Bordetella pertussis BP0913 (Exported protein)

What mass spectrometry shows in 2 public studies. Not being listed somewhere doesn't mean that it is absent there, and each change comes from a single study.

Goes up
Bordetella pertussis Tohama I cultured in Steiner-Scholte medium | hfq deletion vs wild type, both in iron-replete medium | quantified only in hfq mutant iron-replete (n=4)
Bordetella pertussis Tohama I bacterial cells grown in Stainer-Scholte medium | JN1 rplN 5'-UTR mutant vs wild type | 2-fold (n=3)
TCA-precipitated culture supernatant of Bordetella pertussis Tohama I grown in Stainer-Scholte medium | JN1 rplN 5'-UTR mutant vs wild type | 2.2-fold (n=3)

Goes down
Bordetella pertussis Tohama I cultured in Steiner-Scholte medium | iron-depleted vs iron-replete medium, hfq mutant | quantified only in hfq mutant iron-replete (n=4)